**B1056G08.113 (Small ribosomal subunit protein uS2) in Oryza sativa**

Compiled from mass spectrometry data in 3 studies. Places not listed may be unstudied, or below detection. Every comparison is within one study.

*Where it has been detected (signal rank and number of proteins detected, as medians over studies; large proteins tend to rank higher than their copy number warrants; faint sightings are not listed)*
* seed  rank 870 of 6000 (1 study)
* leaf  rank 1800 of 7700 (2 studies, 1800 to 1900)
* seedling  rank 2300 of 4200 (1 study)

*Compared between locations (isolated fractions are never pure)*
* seed vs leaf, in Oryza sativa: 2.8x higher (n=3)